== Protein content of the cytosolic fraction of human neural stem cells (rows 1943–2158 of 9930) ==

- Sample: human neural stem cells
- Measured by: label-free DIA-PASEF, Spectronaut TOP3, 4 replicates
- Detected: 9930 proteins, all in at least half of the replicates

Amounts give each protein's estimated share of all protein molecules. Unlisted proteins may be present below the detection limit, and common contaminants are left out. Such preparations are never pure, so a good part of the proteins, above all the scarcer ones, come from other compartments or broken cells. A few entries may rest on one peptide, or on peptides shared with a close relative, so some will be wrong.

rank	gene	accession	amount (ppm)
1943	VTI1B	Q9UEU0	100
1944	GBE1	Q04446	100
1945	TMA7	Q9Y2S6	100
1946	CAMK2D	Q13557	100
1947	GNA11	P29992	100
1948	CNPY3	Q9BT09	100
1949	PRIM1	P49642	100
1950	RBM4	Q9BWF3	100
1951	WDFY1	Q8IWB7	100
1952	HMGN1	P05114	100
1953	AAMP	Q13685	100
1954	NELFA	Q9H3P2	100
1955	CCDC134	Q9H6E4	100
1956	MTOR	P42345	100
1957	ADD2	P35612	100
1958	CLASP2	O75122	100
1959	CHMP4A	Q9BY43	100
1960	PDE12	Q6L8Q7	100
1961	HIGD1A	Q9Y241	100
1962	ARMC10	Q8N2F6	100
1963	SLC15A4	Q8N697	100
1964	GTF3C2	Q8WUA4	100
1965	FANCD2	Q9BXW9	100
1966	IER3IP1	Q9Y5U9	100
1967	CD47	Q08722	100
1968	GCA	P28676	100
1969	TAB1	Q15750	100
1970	STRN3	Q13033	100
1971	ZNF512	Q96ME7	100
1972	DERA	Q9Y315	100
1973	DNAJC10	Q8IXB1	100
1974	CXCL6	P80162	100
1975	SMARCC1	Q92922	100
1976	LMAN2L	Q9H0V9	100
1977	PTGIS	Q16647	100
1978	MMS19	Q96T76	100
1979	CADM1	Q9BY67	100
1980	SHMT1	P34896	100
1981	MMUT	P22033	100
1982	PSME3IP1	Q9GZU8	100
1983	CHMP2A	O43633	100
1984	NUP85	Q9BW27	100
1985	PRP4K	Q13523	100
1986	NECTIN2	Q92692	100
1987	GNG2	P59768	100
1988	NME4	O00746	100
1989	ECHDC1	Q9NTX5	100
1990	SAMHD1	Q9Y3Z3	100
1991	LBR	Q14739	100
1992	DERL1	Q9BUN8	100
1993	KRI1	Q8N9T8	100
1994	GABPA	Q06546	100
1995	DSG2	Q14126	100
1996	ABCA2	Q9BZC7	100
1997	NUCB2	P80303	100
1998	PLEC	Q15149	100
1999	RBM42	Q9BTD8	100
2000	GALC	P54803	100
2001	CTBP1	Q13363	100
2002	ANXA11	P50995	100
2003	UBE2D3	P61077	100
2004	TMEM126A	Q9H061	100
2005	AKAP9	Q99996	100
2006	HEXA	P06865	100
2007	NDC80	O14777	100
2008	MLH1	P40692	100
2009	SSR3	Q9UNL2	100
2010	ANK3	Q12955	100
2011	INA	Q16352	100
2012	CTR9	Q6PD62	100
2013	GINS3	Q9BRX5	100
2014	RAB11FIP1	Q6WKZ4	100
2015	MRE11	P49959	100
2016	PTCD3	Q96EY7	100
2017	PDE6B	P35913	100
2018	PBK	Q96KB5	100
2019	ERG28	Q9UKR5	100
2020	ACOT9	Q9Y305	100
2021	PDHX	O00330	100
2022	CAB39	Q9Y376	100
2023	TRAPPC8	Q9Y2L5	100
2024	NDUFA6	P56556	100
2025	PPP1R8	Q12972	100
2026	LGMN	Q99538	99
2027	TMA16	Q96EY4	99
2028	PRKAR1A	P10644	99
2029	SMARCAD1	Q9H4L7	99
2030	HRH4	Q9H3N8	99
2031	KIFC1	Q9BW19	99
2032	IVNS1ABP	Q9Y6Y0	99
2033	STUB1	Q9UNE7	99
2034	FTSJ3	Q8IY81	99
2035	AMPD2	Q01433	99
2036	CEP131	Q9UPN4	99
2037	RECQL	P46063	99
2038	TIA1	P31483	99
2039	SEC63	Q9UGP8	99
2040	MAPK14	Q16539	99
2041	MRPL17	Q9NRX2	99
2042	NUCKS1	Q9H1E3	99
2043	DNAJA3	Q96EY1	99
2044	THY1	P04216	99
2045	ARL2BP	Q9Y2Y0	99
2046	TSR1	Q2NL82	99
2047	SAAL1	Q96ER3	99
2048	CUX1	P39880	99
2049	TLE4	Q04727	99
2050	ILVBL	A1L0T0	98
2051	SBDS	Q9Y3A5	98
2052	ZC3HC1	Q86WB0	98
2053	HCCS	P53701	98
2054	UBE3A	Q05086	98
2055	RBM5	P52756	98
2056	METTL16	Q86W50	98
2057	DCTD	P32321	98
2058	NADK2	Q4G0N4	98
2059	MRC2	Q9UBG0	98
2060	IFT25	Q9Y547	98
2061	TAF15	Q92804	98
2062	CHID1	Q9BWS9	97
2063	LYRM7	Q5U5X0	97
2064	CHD4	Q14839	97
2065	NME2P1	O60361	97
2066	MRPS27	Q92552	97
2067	TIGAR	Q9NQ88	97
2068	DDX20	Q9UHI6	97
2069	STAU1	O95793	97
2070	LPP	Q93052	97
2071	ARMT1	Q9H993	97
2072	ZNF326	Q5BKZ1	97
2073	ARFIP1	P53367	97
2074	MTCH1	Q9NZJ7	97
2075	UFM1	P61960	97
2076	BTAF1	O14981	97
2077	MED20	Q9H944	97
2078	FAM114A2	Q9NRY5	97
2079	SNRPC	P09234	97
2080	ANXA3	P12429	96
2081	GSTK1	Q9Y2Q3	96
2082	CRK	P46108	96
2083	MTX2	O75431	96
2084	PTRHD1	Q6GMV3	96
2085	ILK	Q13418	96
2086	NRAS	P01111	96
2087	DNPH1	O43598	96
2088	PEX14	O75381	96
2089	ESF1	Q9H501	96
2090	SYNE2	Q8WXH0	96
2091	ELAC2	Q9BQ52	96
2092	CBFB	Q13951	96
2093	HINT1	P49773	96
2094	MGST3	O14880	96
2095	OSGEP	Q9NPF4	96
2096	PLOD3	O60568	96
2097	CBX5	P45973	96
2098	DIDO1	Q9BTC0	96
2099	JAGN1	Q8N5M9	96
2100	TP53RK	Q96S44	96
2101	CCDC124	Q96CT7	96
2102	TRIP6	Q15654	96
2103	BABAM1	Q9NWV8	96
2104	PPP2CB	P62714	95
2105	GNL2	Q13823	95
2106	ARF6	P62330	95
2107	WASL	O00401	95
2108	GIGYF2	Q6Y7W6	95
2109	REPS1	Q96D71	95
2110	ZNF638	Q14966	95
2111	PI4KA	P42356	95
2112	VPS45	Q9NRW7	95
2113	PLEKHA5	Q9HAU0	95
2114	KIF15	Q9NS87	95
2115	EEA1	Q15075	95
2116	UBE2E1	P51965	95
2117	HIP1	O00291	95
2118	RBM26	Q5T8P6	95
2119	AIDA	Q96BJ3	94
2120	MAP2K7	O14733	94
2121	RABGAP1	Q9Y3P9	94
2122	RBM28	Q9NW13	94
2123	HDAC1	Q13547	94
2124	CPT2	P23786	94
2125	TRMT6	Q9UJA5	94
2126	UBA3	Q8TBC4	94
2127	GNG12	Q9UBI6	94
2128	TMEM132A	Q24JP5	94
2129	NUDT1	P36639	94
2130	GTF2A2	P52657	94
2131	NAT14	Q8WUY8	94
2132	GREB1L	Q9C091	94
2133	CDC42BPB	Q9Y5S2	94
2134	MSMO1	Q15800	94
2135	CSTF2T	Q9H0L4	94
2136	KDSR	Q06136	94
2137	CMTR1	Q8N1G2	94
2138	COL18A1	P39060	94
2139	SCAMP1	O15126	94
2140	SNX1	Q13596	94
2141	TFIP11	Q9UBB9	94
2142	TMEM106B	Q9NUM4	94
2143	ARL6IP4	Q66PJ3	94
2144	EIF1AY	O14602	94
2145	GPKOW	Q92917	93
2146	HNRNPH2	P55795	93
2147	TXNIP	Q9H3M7	93
2148	PEG10	Q86TG7	93
2149	SAP30BP	Q9UHR5	93
2150	TBC1D5	Q92609	93
2151	EPHA2	P29317	93
2152	ZC3H4	Q9UPT8	93
2153	CHTF18	Q8WVB6	93
2154	COLGALT2	Q8IYK4	93
2155	PDS5B	Q9NTI5	93
2156	SH3BGRL	O75368	93
2157	JTB	O76095	93
2158	CEP41	Q9BYV8	93